## APZ42_030803 – DOMON domain-containing protein, Daphnia magna

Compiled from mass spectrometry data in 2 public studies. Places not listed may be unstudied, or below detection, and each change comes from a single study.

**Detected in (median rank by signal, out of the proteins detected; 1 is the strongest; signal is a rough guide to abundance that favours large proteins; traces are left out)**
gut; rank 980 of 5000 (1 study)
whole body; rank 1000 of 4400 (1 study)
whole organism; rank 1200 of 2300 (1 study)